**CTHT_0006240 – ATP synthase subunit beta in Chaetomium thermophilum**

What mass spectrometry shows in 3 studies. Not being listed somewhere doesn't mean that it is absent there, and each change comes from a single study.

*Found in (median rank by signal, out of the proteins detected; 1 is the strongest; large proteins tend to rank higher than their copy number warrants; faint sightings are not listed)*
- mycelium; no. 6 of 3700 (1 study)
- cultured cells; no. 18 of 5000 (1 study)

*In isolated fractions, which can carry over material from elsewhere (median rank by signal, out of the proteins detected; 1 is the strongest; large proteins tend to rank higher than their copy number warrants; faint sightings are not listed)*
- cultured cells, high-molecular-weight SEC fractions; no. 290 of 3000 (1 study)